== Mus musculus Glmn, Glomulin [Q8BZM1] ==

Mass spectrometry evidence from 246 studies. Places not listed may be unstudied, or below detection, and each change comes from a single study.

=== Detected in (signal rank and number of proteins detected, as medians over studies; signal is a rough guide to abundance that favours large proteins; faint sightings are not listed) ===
MII oocytes	no. 430 of 5200 (3 studies, 260 to 610)
late 2-cell embryo	no. 460 of 5200 (2 studies, 270 to 650)
late 1-cell embryo	no. 490 of 5200 (2 studies, 270 to 720)
mini-oocytes	no. 560 of 6000 (1 study)
2-cell embryo	no. 390 of 1800 (2 studies, 350 to 430)
8-cell embryo	no. 400 of 1900 (4 studies, 320 to 620)
germinal vesicle oocytes	no. 560 of 3800 (2 studies, 500 to 620)
full-grown oocytes	no. 520 of 3200 (2 studies, 430 to 620)
4-cell embryo	no. 390 of 1700 (4 studies, 320 to 600)
1-cell embryo	no. 510 of 2000 (2 studies, 460 to 560)
metaphase II oocytes	no. 520 of 1600 (1 study)
morula	no. 700 of 2400 (4 studies, 510 to 1800)
round spermatids	no. 1100 of 6100 (2 studies, 340 to 1900)
oocytes and preimplantation embryos	no. 780 of 2600 (1 study)
oocytes	no. 690 of 2000 (8 studies, middle half 470 to 710)
embryo head	no. 1300 of 7400 (1 study)
retina	no. 1400 of 4500 (10 studies, middle half 1000 to 1800)
neural retina	no. 1600 of 6200 (2 studies, 1500 to 1800)
embryo	no. 1500 of 5400 (2 studies, 640 to 2400)
lymph node T cells	no. 1800 of 7000 (1 study)
spermatocytes	no. 1800 of 7000 (1 study)
Th17 cells	no. 1800 of 6000 (1 study)
sperm	no. 1600 of 4200 (3 studies, 1500 to 2700)
activated splenocytes	no. 1800 of 5000 (1 study)
T cells	no. 1900 of 5700 (2 studies, 970 to 2800)
blastocyst	no. 1600 of 4200 (3 studies, 1100 to 1800)
brain endothelial cells	no. 1900 of 5500 (1 study)
N9 microglia	no. 2100 of 6300 (1 study)
testis	no. 2000 of 5900 (7 studies, 1500 to 4000)
B cells	no. 2300 of 6800 (2 studies, 1000 to 3500)
spermatogonia	no. 2200 of 5900 (2 studies, 1600 to 2800)
neocortex	no. 2100 of 5100 (1 study)
activated B cells	no. 2600 of 7800 (2 studies, 2100 to 3100)
lung adenocarcinoma cells	no. 2400 of 5500 (1 study)
3T3-L1 adipocytes	no. 1800 of 3000 (1 study)
cytotoxic T cells	no. 2700 of 6600 (5 studies, 2400 to 2900)
cortical astrocytes	no. 2700 of 6500 (1 study)
B16-F10 cells	no. 2800 of 7400 (1 study)
immortalized macrophages	no. 2300 of 4900 (1 study)
Th2 cells	no. 2800 of 7200 (2 studies, 2300 to 3300)
ML-1 cells	no. 2800 of 7000 (1 study)
tenocytes	no. 2600 of 6200 (1 study)
somites	no. 2900 of 7500 (1 study)
nucleus pulposus	no. 2200 of 4300 (1 study)
LLC cells	no. 2500 of 5500 (1 study)
bEnd.3 cells	no. 2500 of 5300 (2 studies, 2300 to 2700)
hypothalamus	no. 2800 of 6700 (2 studies, 810 to 4800)
immortalized bone marrow-derived macrophages	no. 2600 of 5700 (2 studies, 1300 to 3900)
lens	no. 2000 of 3100 (2 studies, 1800 to 2100)
blood progenitor cells	no. 3200 of 8300 (1 study)
cortical neurons	no. 2900 of 6500 (4 studies, 1400 to 4600)
anterior presomitic mesoderm	no. 3100 of 7500 (1 study)
podocytes	no. 3100 of 7400 (1 study)
fetal liver HSPCs	no. 2200 of 3800 (1 study)
retinal progenitor cells	no. 2500 of 4700 (1 study)
head	no. 2800 of 5800 (1 study)
primary myoblasts	no. 2800 of 6000 (1 study)
cortex	no. 3000 of 6700 (1 study)
NSC-34 cells	no. 3000 of 6300 (1 study)
posterior presomitic mesoderm	no. 3400 of 7400 (1 study)
NIH-3T3 cells	no. 3100 of 6200 (4 studies, 2000 to 3800)
primary neurons	no. 3900 of 9200 (1 study)
colon epithelial cells	no. 3200 of 6200 (2 studies, 2200 to 4200)
iKras PDAC cells	no. 2900 of 5100 (1 study)
gastruloids	no. 2800 of 4400 (1 study)
CD8+ T cells	no. 3400 of 6700 (11 studies, middle half 2500 to 3700)
embryonic stem cells	no. 3100 of 5500 (16 studies, middle half 2700 to 3300)
mIMCD3 cells	no. 3100 of 5400 (1 study)
pericytes	no. 3000 of 5000 (1 study)
LM3 cells	no. 3200 of 5800 (1 study)
CD4+ T cells	no. 3600 of 7100 (7 studies, 2600 to 4600)
midbrain	no. 3000 of 5100 (1 study)
nucleus accumbens	no. 3100 of 5400 (1 study)
brain	no. 3500 of 6700 (17 studies, middle half 3200 to 4200)
lung fibroblasts	no. 3700 of 7100 (1 study)
C2C12 cells	no. 3400 of 6100 (2 studies)
pancreatic cancer organoids	no. 3100 of 5100 (1 study)
E0771 cells	no. 3400 of 6000 (1 study)
pancreatic islets	no. 3700 of 7000 (2 studies, 3600 to 3800)
T-cell blasts	no. 2900 of 4100 (1 study)
BV-2 cells	no. 3500 of 6200 (3 studies, 2900 to 3800)
embryonic cerebral cortex	no. 3600 of 6200 (2 studies, 2800 to 4300)
skeletal muscle	no. 4000 of 7500 (2 studies, 3400 to 4600)
IMG microglial cells	no. 4100 of 7700 (2 studies, 4000 to 4100)
cerebellum	no. 3600 of 6000 (1 study)
cortical neurons (Mus musculus with West Nile virus)	no. 3300 of 4800 (1 study)
spleen B cells	no. 3600 of 5900 (2 studies, 3500 to 3800)
BMA3.1A7 cells	no. 3500 of 5500 (1 study)
embryonic fibroblasts	no. 3900 of 6700 (11 studies, middle half 3200 to 4200)
cerebral cortex	no. 3900 of 6800 (5 studies, 1600 to 4900)
liver	no. 4000 of 7200 (11 studies, middle half 3700 to 5000)
Ba/F3 cells	no. 3500 of 5300 (2 studies, 3100 to 3900)
hippocampus	no. 4000 of 6800 (7 studies, 1300 to 4300)
pancreas	no. 4300 of 7900 (1 study)
γδT17 cells	no. 3800 of 6100 (1 study)
thymus	no. 4300 of 7900 (2 studies, 3600 to 5000)
pancreatic epithelial cells	no. 3600 of 5400 (1 study)
hippocampal neurons	no. 4200 of 7300 (2 studies, 3800 to 4600)
bone marrow inflammatory monocytes	no. 4000 of 6700 (1 study)
kidney	no. 4800 of 9400 (2 studies, 4600 to 4900)
muscle stem cells	no. 4100 of 6900 (1 study)
preosteoclasts	no. 3700 of 5600 (1 study)
bone marrow-derived macrophages	no. 4200 of 7000 (4 studies, 3400 to 4800)
thalamus	no. 4800 of 8800 (1 study)
spleen	no. 4600 of 8200 (4 studies, 3800 to 5200)
fibroblasts	no. 4500 of 7900 (1 study)
ovary	no. 4500 of 7900 (1 study)
Hepa 1-6 cells	no. 4500 of 7800 (1 study)
pancreatic cancer cells	no. 4300 of 7100 (1 study)
spinal cord macrophages	no. 4700 of 8400 (1 study)
sciatic nerve	no. 4300 of 6700 (2 studies, 4200 to 4500)
CGR8 cells	no. 4100 of 6000 (1 study)
striatum	no. 4700 of 7800 (3 studies, 3100 to 5200)
dorsal root ganglion	no. 4800 of 7900 (3 studies, 3300 to 5100)
glomeruli	no. 5400 of 9700 (1 study)
MIN6 cells	no. 5100 of 8300 (1 study)
hematopoietic progenitor cells	no. 4600 of 6600 (1 study)
cultured microglia	no. 4800 of 7000 (1 study)
peritoneal macrophages	no. 4700 of 6800 (1 study)
microglia	no. 5000 of 7400 (1 study)
spinal cord stem cell cultures	no. 5200 of 7700 (1 study)
hepatoma cells	no. 5600 of 8600 (1 study)
thoracic aorta	no. 5500 of 7900 (1 study)
subcutaneous adipose tissue	no. 6000 of 8700 (1 study)
visceral adipose tissue	no. 6000 of 8700 (1 study)

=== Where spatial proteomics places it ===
cytoplasm	liver

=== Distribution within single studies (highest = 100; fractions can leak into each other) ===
4-cell embryo 100, 2-cell embryo 98, 1-cell embryo 95, 8-cell embryo 91, down to blastocyst 26
MII oocytes 100, 4-cell embryo 99, 8-cell embryo 96, late 2-cell embryo 95, down to blastocyst 37
BV-2 cells 100, cultured microglia 35, microglia 6
dorsal spinal cord 100, sciatic nerve 26, paw skin 20, dorsal root ganglion 19
fractions of neural stem cells: cytosol 100, whole 63, nucleus 17

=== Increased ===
B cells purified from lymph nodes of adult C57BL/6 mice | anti-IgM + anti-CD40 + IL-4 (40 h) vs naive | 1.5× (n=3)
brown adipose tissue of adult male C57BL/6J mice | diet-induced obesity (high-fat diet) vs normal chow control | 2.5× (n=6)
CD8+ T cells from wild-type mice | CD3/CD28 stimulation for 48 h vs not stimulated, Foxk1 knockout | 3.7× (n=4)
mouse embryonic stem cells (E14TG2a) differentiated towards epiblast-like cells | 72 h of epiblast-like cell induction vs untreated | 1.5× (n=4)
mouse E14Tg2a embryonic stem cells | epiblast-like stem cells (72 h) vs 2iL ground state | 1.6× (n=3)
mouse embryonic stem cell-derived gastruloids | 72 h vs 0 h | 1.7× (n=3)
mouse embryonic stem cell-derived gastruloids | 96 h vs 0 h | 1.8× (n=3)
mouse embryonic stem cell-derived gastruloids | 120 h vs 0 h | 2.1× (n=3)
hippocampus of adult mice | type 2 diabetes (DMSO vehicle) vs healthy control | 1.9× (n=4)
inguinal white adipose tissue of adult male C57BL/6J mice | high-fat diet-induced obesity vs chow-fed control | 2.2× (n=5)
peptidisc membrane protein library from liver of mice | high-fat diet with ethanol in drinking water vs untreated | 2.7× (n=3)
CD11b-positive microglia isolated from cerebrum of mice | APP NL-G-F knock-in vs wild type, 12 months old | 2.2× (n=3)
oocytes isolated from mouse ovaries | postnatal day 5 vs day 2 | 2.4× (n=6)
visceral white adipose tissue of adult male C57BL/6 mice | high-fat diet in low responders vs control diet | 2.1× (n=6)

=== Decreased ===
blastocysts from C57BL/6J female x PWK/PhJ male mice, cultured in vitro from 8-cell embryos vs full-grown oocytes of C57BL/6J female mice | blastocyst vs full-grown oocyte | 10× (n=2)
CD8 T cells from spleen of mice | Ant2 knockout vs wild type | quantified only in Wild type (n=5)
mouse embryonic fibroblasts and early iPSC colonies during reprogramming with Yamanaka factors | CYLD-deficient vs wild-type, day 3 of reprogramming | 2× (n=3)
mouse embryonic fibroblasts and early iPSC colonies during reprogramming with Yamanaka factors | CYLD-deficient vs wild-type, day 4 of reprogramming | 2.9× (n=3)
neutrophils differentiated from mouse Hoxb8 cells for 4 days vs mouse Hoxb8 cell-derived progenitors, before differentiation | day 4 neutrophils vs day 0 progenitors, control cells | 1.9× (n=3)
kidney of C57BL/6J mice | 4 weeks vs 1 week of age | 2× (n=10)
oocyte-like cells (mini-oocytes) induced in culture from mouse embryonic stem cells vs fully grown oocytes collected from ovaries of mice | 4F mini-oocytes (day 21) vs in vivo fully grown oocytes | 1.5× (n=3)
neural stem cells differentiated in culture from mouse E14 embryonic stem cells | Mettl9 knockout vs wild type | 1.8× (n=3)
mouse NIH/3T3 fibroblasts | cycloheximide vs control | 2.1× (n=4)

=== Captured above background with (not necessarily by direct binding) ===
streptavidin pull-downs of biotinylated proteins from cortex of adult mice with astrocyte-specific AAV expression | astrocyte TurboID pull-down vs tdTomato control pull-down, both PBS-injected | 2.8× (n=3)
Strep-Tactin pull-downs from short-term expanded primary CD4+ T cells of mice | CD5-OST pull-down vs wild-type control pull-down, anti-CD3 and anti-CD4 stimulation for 120 s | 4.4× (n=3)
Strep-Tactin pull-downs from short-term expanded primary CD4+ T cells of mice | CD5-OST pull-down vs wild-type control pull-down, pervanadate for 300 s | 4.4× (n=3)
streptavidin pull-downs from L3-L5 dorsal root ganglia of adult mice fed biotin water | Advillin-Cre TurboID vs Cre-negative control, both given biotin water | 4.8× (n=8)

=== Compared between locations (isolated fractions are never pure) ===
Mus musculus | dorsal spinal cord vs dorsal root ganglia | 4.9× higher (n=6)
Mus musculus | kidney vs brain | 1.6× lower (n=2)
Mus musculus membranes | lung vs liver | 6.2× higher (n=3)
mouse neural stem cells | nucleus vs whole cell input | 3.6× lower (n=4)
mouse neural stem cells | nucleus vs cytosol | 6× lower (n=4)
Mus musculus | outer nuclear layer vs photoreceptor segments, in control mice | 2.1× lower (n=6)